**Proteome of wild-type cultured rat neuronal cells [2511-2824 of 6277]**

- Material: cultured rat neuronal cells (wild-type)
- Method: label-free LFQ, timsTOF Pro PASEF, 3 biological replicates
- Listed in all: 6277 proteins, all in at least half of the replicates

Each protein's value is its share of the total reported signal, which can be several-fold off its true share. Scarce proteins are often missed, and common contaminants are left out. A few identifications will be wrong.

- Plin3 [59 ppm]
- Polr2a [59 ppm]
- Exoc6 [59 ppm]
- Mtfr1l [59 ppm]
- Fcho2 [59 ppm]
- Cnn3 [59 ppm]
- Ptk7 [59 ppm]
- Slc4a8 [59 ppm]
- Fundc2 [59 ppm]
- Mrps16 [59 ppm]
- Tsr1 [58 ppm]
- Lpcat1 [58 ppm]
- Timp2 [58 ppm]
- Ndufaf2 [58 ppm]
- Pml [58 ppm]
- Spg21 [58 ppm]
- Smarca4 [58 ppm]
- Nup54 [58 ppm]
- Anapc1 [58 ppm]
- Hip1r [58 ppm]
- Strn4 [58 ppm]
- Gga3 [58 ppm]
- Sec61a2 [58 ppm]
- Adgrl2 [58 ppm]
- Tmem120a [58 ppm]
- Rragc [58 ppm]
- Clip1 [58 ppm]
- Hnrnpul2 [58 ppm]
- Bphl [58 ppm]
- Tmem230 [58 ppm]
- Git1 [58 ppm]
- Ndufb11 [58 ppm]
- Rnf114 [58 ppm]
- Ccdc115 [57 ppm]
- Htt [57 ppm]
- Adissp [57 ppm]
- Nelfe [57 ppm]
- Samhd1 [57 ppm]
- Mrgbp [57 ppm]
- Dnajc2 [57 ppm]
- Vps36 [57 ppm]
- Lpcat3 [57 ppm]
- Stard10 [57 ppm]
- Fam234a [57 ppm]
- Lcmt1 [57 ppm]
- Dnajc8 [57 ppm]
- Comtd1 [57 ppm]
- Prim2 [57 ppm]
- Lgalsl [57 ppm]
- Lrpap1 [57 ppm]
- Dus3l [57 ppm]
- Parp4 [57 ppm]
- Rras [57 ppm]
- Ago2 [57 ppm]
- Ccdc93 [56 ppm]
- Rfx1 [56 ppm]
- Nup50 [56 ppm]
- Nudt5 [56 ppm]
- Acsf3 [56 ppm]
- Trappc11 [56 ppm]
- Sgsh [56 ppm]
- Osbpl9 [56 ppm]
- Mcf2l [56 ppm]
- Cp [56 ppm]
- Nlrx1 [56 ppm]
- Tyms [56 ppm]
- Pigk [56 ppm]
- Copz1 [56 ppm]
- Nif3l1 [56 ppm]
- Clcn7 [56 ppm]
- Rbm17 [56 ppm]
- Kif2a [56 ppm]
- Smyd4 [56 ppm]
- Dkk3 [56 ppm]
- Uxs1 [56 ppm]
- Tap1 [56 ppm]
- Pip4k2b [56 ppm]
- Arfrp1 [56 ppm]
- Aldh4a1 [56 ppm]
- Synrg [56 ppm]
- Mrpl27 [56 ppm]
- Mtx2 [56 ppm]
- Hbs1l [56 ppm]
- Fam210a [56 ppm]
- Tor1aip2 [56 ppm]
- Fam120c [56 ppm]
- Tfam [56 ppm]
- Sult2b1 [56 ppm]
- Sqor [56 ppm]
- Dnajc10 [56 ppm]
- Yif1a [56 ppm]
- Exoc7 [55 ppm]
- Abcb1a [55 ppm]
- Mtmr7 [55 ppm]
- Acap2 [55 ppm]
- Hmgb3 [55 ppm]
- Cwc15 [55 ppm]
- Phgdh [55 ppm]
- Amacr [55 ppm]
- AABR07021955.1 [55 ppm]
- Stx5 [55 ppm]
- Prkag2 [55 ppm]
- Vamp4 [55 ppm]
- Fkbp10 [55 ppm]
- Trappc8 [55 ppm]
- Cd2bp2 [55 ppm]
- Marcksl1 [55 ppm]
- Trappc12 [55 ppm]
- Shoc2 [55 ppm]
- Prpf6 [55 ppm]
- Trim32 [55 ppm]
- Tbce [55 ppm]
- Unc45a [55 ppm]
- Nop16 [55 ppm]
- Cdc5l [55 ppm]
- Rab35 [55 ppm]
- Slc39a10 [55 ppm]
- Arvcf [55 ppm]
- Niban2 [54 ppm]
- Mogs [54 ppm]
- Xrn1 [54 ppm]
- Slc36a4 [54 ppm]
- Plxna4 [54 ppm]
- Irf2bp1 [54 ppm]
- Dtymk [54 ppm]
- Pgap1 [54 ppm]
- Glcci1 [54 ppm]
- Diaph1 [54 ppm]
- Rundc3a [54 ppm]
- Smarce1 [54 ppm]
- Cdc16 [54 ppm]
- Mecp2 [54 ppm]
- Phax [54 ppm]
- Drap1 [54 ppm]
- Cpne2 [54 ppm]
- Exoc2 [54 ppm]
- Tle3 [54 ppm]
- Grwd1 [54 ppm]
- Nit1 [54 ppm]
- Srpk2 [54 ppm]
- Zcchc8 [54 ppm]
- Chkb [54 ppm]
- Plcd1 [54 ppm]
- Mrps34 [54 ppm]
- Lclat1 [54 ppm]
- Pik3c3 [54 ppm]
- Polr2h [54 ppm]
- Cdk4 [54 ppm]
- Oxa1l [53 ppm]
- Ccdc6 [53 ppm]
- Zw10 [53 ppm]
- Ogdhl [53 ppm]
- Spryd4 [53 ppm]
- Alg5 [53 ppm]
- Tex264 [53 ppm]
- Trappc4 [53 ppm]
- Sec24b [53 ppm]
- Sf3b4 [53 ppm]
- Lancl2 [53 ppm]
- Ntmt1 [53 ppm]
- Rfc2 [53 ppm]
- Trappc2l [53 ppm]
- Fhod1 [53 ppm]
- Aebp1 [53 ppm]
- Pecr [53 ppm]
- Rnf113a2 [53 ppm]
- Lsr [53 ppm]
- Dhodh [53 ppm]
- Trim33 [53 ppm]
- Aplp2 [53 ppm]
- Mia3 [53 ppm]
- Elp3 [53 ppm]
- Pum2 [52 ppm]
- Mgat1 [52 ppm]
- Psmg2 [52 ppm]
- Cpped1 [52 ppm]
- Hebp1 [52 ppm]
- Bag2 [52 ppm]
- Cog4 [52 ppm]
- Smc1a [52 ppm]
- Ppp4r1 [52 ppm]
- Rab9a [52 ppm]
- Slc17a5 [52 ppm]
- Mtx1 [52 ppm]
- Clcn3 [52 ppm]
- Dad1 [52 ppm]
- Slc27a4 [52 ppm]
- Borcs5 [52 ppm]
- Gfus [52 ppm]
- Nt5c3a [52 ppm]
- Plrg1 [52 ppm]
- Nup214 [52 ppm]
- Camlg [52 ppm]
- Map7d2 [52 ppm]
- 6430548M08Rikl [52 ppm]
- Arf6 [52 ppm]
- Nup188 [52 ppm]
- Atox1 [52 ppm]
- Chd3 [52 ppm]
- Rab2b [52 ppm]
- Mettl1 [52 ppm]
- Ipo11 [52 ppm]
- Qki [52 ppm]
- Sdc1 [52 ppm]
- Rabgap1 [51 ppm]
- Lancl3 [51 ppm]
- Mrpl41 [51 ppm]
- Xpot [51 ppm]
- Lrig2 [51 ppm]
- Ikbip [51 ppm]
- Tm7sf2 [51 ppm]
- Birc6 [51 ppm]
- Arfgap1 [51 ppm]
- Suox [51 ppm]
- Ap3b1 [51 ppm]
- Scfd2 [51 ppm]
- Dennd10 [51 ppm]
- Gucy1b1 [51 ppm]
- Rgs7 [51 ppm]
- Stfa2l1 [51 ppm]
- Dnajb4 [51 ppm]
- Hapln4 [51 ppm]
- Ppp4r3a [51 ppm]
- Washc4 [51 ppm]
- Lypla2 [51 ppm]
- Prc1 [51 ppm]
- Agap3 [51 ppm]
- Sord [51 ppm]
- Sympk [51 ppm]
- Scrn3 [51 ppm]
- Gatad2b [51 ppm]
- Nudcd1 [51 ppm]
- Rnps1 [51 ppm]
- Rabl6 [51 ppm]
- Hk2 [51 ppm]
- Stom [51 ppm]
- Rbm4b [50 ppm]
- Ppfia2 [50 ppm]
- Chid1 [50 ppm]
- Glb1l [50 ppm]
- Klc2 [50 ppm]
- Mrpl12 [50 ppm]
- Tcp11l1 [50 ppm]
- Mical3 [50 ppm]
- Ndufaf4 [50 ppm]
- Dnajc6 [50 ppm]
- Plcg1 [50 ppm]
- Riox2 [50 ppm]
- Dnmt1 [50 ppm]
- Smad1 [50 ppm]
- UPF0598 protein C8orf82 homolog (Q642A4) [50 ppm]
- Slc7a1 [50 ppm]
- Atg7 [50 ppm]
- Gstt1 [50 ppm]
- Smpdl3b [50 ppm]
- Rpap3 [50 ppm]
- Irgm [50 ppm]
- Ate1 [50 ppm]
- Cops7b [50 ppm]
- Histone H2A type 1 (P02262) [50 ppm]
- Mprip [50 ppm]
- Dera [50 ppm]
- Ppfibp2 [50 ppm]
- Setd7 [50 ppm]
- Rab23 [50 ppm]
- Smchd1 [50 ppm]
- Ythdf2 [50 ppm]
- Nfic [50 ppm]
- Exoc3 [50 ppm]
- Pomgnt2 [50 ppm]
- Dcun1d1 [50 ppm]
- Lamtor4 [49 ppm]
- Slc7a8 [49 ppm]
- Rmc1 [49 ppm]
- Dnph1 [49 ppm]
- Fem1b [49 ppm]
- Ppp2r1b [49 ppm]
- Fam3c [49 ppm]
- Mrps26 [49 ppm]
- Dhx30 [49 ppm]
- Cdh2 [49 ppm]
- Isg15 [49 ppm]
- Tbc1d13 [49 ppm]
- Mapk14 [49 ppm]
- Nufip2 [49 ppm]
- Dclk1 [49 ppm]
- Trim3 [49 ppm]
- Syngr1 [49 ppm]
- Sirt2 [49 ppm]
- Pdk2 [49 ppm]
- Hras [49 ppm]
- Sepsecs [49 ppm]
- Smpd1 [49 ppm]
- Reps2 [49 ppm]
- Csnk1g3/Csnk1g2 [49 ppm]
- Akap8 [49 ppm]
- Efl1 [49 ppm]
- Mrpl4 [49 ppm]
- Clta [49 ppm]
- L2hgdh [49 ppm]
- Dnajb6 [49 ppm]
- Trip12 [49 ppm]
- Tmem106b [49 ppm]
- Arih1 [49 ppm]
- Trir [49 ppm]
- Ubqln1 [49 ppm]
- Mrpl18 [49 ppm]
- Rad50 [49 ppm]
- Gys1 [49 ppm]
- Snrnp40 [49 ppm]
- Wdr26 [49 ppm]
- Trim67 [49 ppm]
- Os9 [49 ppm]
- Nup43 [49 ppm]